**SAG-related sequence SRS38B (TGGT1_267140), Toxoplasma gondii**

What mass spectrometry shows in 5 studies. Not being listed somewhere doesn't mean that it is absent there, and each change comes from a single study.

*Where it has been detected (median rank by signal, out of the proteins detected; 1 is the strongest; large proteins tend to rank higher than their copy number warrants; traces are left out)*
• tachyzoites; #940 of 4400 (3 studies, 670 to 2100)
• cultured cells; #950 of 2600 (1 study)

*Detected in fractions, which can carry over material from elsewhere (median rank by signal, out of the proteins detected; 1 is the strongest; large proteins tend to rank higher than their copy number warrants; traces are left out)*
• tachyzoites, ectosomes; #52 of 230 (1 study)
• tachyzoites, exosomes; #66 of 320 (1 study)